## Hydrophobic compounds in freeze-dried raw Imperator carrot (Daucus carota)

Imperator carrots from grocery stores were rinsed, chopped, freeze-dried and ground, and the powder was profiled by reverse-phase liquid chromatography–mass spectrometry in positive mode. The method targets hydrophobic compounds such as membrane lipids, vitamin E, sterols and carotenoids.

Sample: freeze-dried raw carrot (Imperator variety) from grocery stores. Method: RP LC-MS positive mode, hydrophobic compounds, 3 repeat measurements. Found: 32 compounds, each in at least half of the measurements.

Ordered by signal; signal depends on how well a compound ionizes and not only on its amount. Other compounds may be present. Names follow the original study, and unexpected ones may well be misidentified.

* PA 18:2_18:2 (tentative)
* MGDG 18:2_18:2 (tentative)
* DGDG 16:0/18:2 (tentative)
* alpha-Tocopherol
* PA 16:0_18:2 (tentative)
* DGDG 18:2_18:2 (tentative)
* MGDG 18:2/18:3 (tentative)
* MGDG 18:3_18:3 (tentative)
* PG 16:0_18:2
* DGDG 18:2/18:3 (tentative)
* MGDG 16:0_18:2 (tentative)
* Carotene diol
* DGDG 18:3_18:3
* beta-Sitosterol
* Stigmastadienone
* Dehydrophytosphingosine (tentative)
* PA 18:2_18:3 (tentative)
* PA 18:1_18:2 (tentative)
* DGDG 16:0/18:3
* MGDG 16:0_18:3 (tentative)
* alpha-Tocotrienol
* Phytosphingosine
* PA 16:0_18:3 (tentative)
* PG 16:0_18:1
* Stigmasterol
* Campesterol
* PA 16:0_18:1
* PA 18:3_18:3 (tentative)
* Sphinganine
* Cer 18:0;O3/16:0
* LPA 16:0
* Heme

Plastid galactolipids (MGDG and DGDG) and phosphatidic acids make up most of the top of the list, with alpha-tocopherol also high. A dihydroxy carotenoid ('carotene diol') is present, and most glycerolipid species are tentative annotations.